**Raf1 – RAF proto-oncogene serine/threonine-protein kinase, Rattus norvegicus**

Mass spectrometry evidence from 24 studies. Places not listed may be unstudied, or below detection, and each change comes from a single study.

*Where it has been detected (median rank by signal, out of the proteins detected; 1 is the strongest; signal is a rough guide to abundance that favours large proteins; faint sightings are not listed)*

NR8383 macrophages; no. 400 of 1300 (1 study)
NR8383 cells; no. 850 of 3700 (2 studies, 430 to 1300)
INS-1E cells; no. 3300 of 10000 (1 study)
INS-1 832/13 cells; no. 1900 of 3200 (1 study)
spinal cord; no. 2900 of 6600 (3 studies, 1000 to 3300)
lateral septum; no. 2200 of 3800 (1 study)
heart primordium; no. 3100 of 7200 (1 study)
liver; no. 2300 of 3800 (4 studies, 1900 to 2500)
brain; no. 2800 of 5500 (2 studies, 1500 to 4100)
cortical neurons; no. 2600 of 4700 (1 study)
primitive heart tube; no. 3500 of 7100 (1 study)
left ventricle; no. 3100 of 5400 (1 study)
R28 cells; no. 2800 of 4200 (1 study)
right atrium; no. 3400 of 5700 (1 study)
left atrium; no. 3400 of 5600 (1 study)
right ventricle; no. 3500 of 5300 (1 study)
hippocampus; no. 4500 of 8500 (2 studies, 3200 to 5900)
heart; no. 4500 of 6700 (1 study)

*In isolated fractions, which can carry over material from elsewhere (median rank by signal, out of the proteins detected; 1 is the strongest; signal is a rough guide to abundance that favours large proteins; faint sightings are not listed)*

INS-1E cells, cytoplasm; no. 1700 of 6800 (1 study)

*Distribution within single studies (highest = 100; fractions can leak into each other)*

fractions of INS-1E cells: cytoplasm 100, whole 37, nucleus 10, membranes 5

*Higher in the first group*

membrane-enriched fraction of rat L6 myoblast cell line differentiated into myotubes; 7-day myotubes vs undifferentiated myoblasts: 1.3-fold (n=3)

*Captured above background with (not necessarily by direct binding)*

GST-14-3-3 epsilon pull-downs from cortical neuron lysate of embryonic rats; wild-type 14-3-3 pull-down vs K49E mutant 14-3-3 pull-down, both with vehicle: quantified only in WT vehicle (n=3)

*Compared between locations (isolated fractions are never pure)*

Rattus norvegicus INS-1E cells; cytoplasm vs total lysate: 2.1-fold higher (n=3)
Rattus norvegicus INS-1E cells; membrane fraction vs total lysate: 9.6-fold lower (n=3)
Rattus norvegicus INS-1E cells; nucleus vs total lysate: 3.9-fold lower (n=3)